Drosophila melanogaster crim – UPAR/Ly6 domain-containing protein crim

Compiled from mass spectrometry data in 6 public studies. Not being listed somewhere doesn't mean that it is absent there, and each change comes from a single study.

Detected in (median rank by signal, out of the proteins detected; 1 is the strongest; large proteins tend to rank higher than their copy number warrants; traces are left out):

- male accessory gland | no. 800 of 1600 (1 study)
- female reproductive tract | no. 850 of 1700 (1 study)
- head | no. 2400 of 5300 (3 studies, 1700 to 2600)
- prepupa | no. 3500 of 6900 (1 study)

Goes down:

- RpS3 heterozygous mutant vs wild type, in wing imaginal discs of third-instar larvae of Drosophila melanogaster: 1.5-fold (n=3)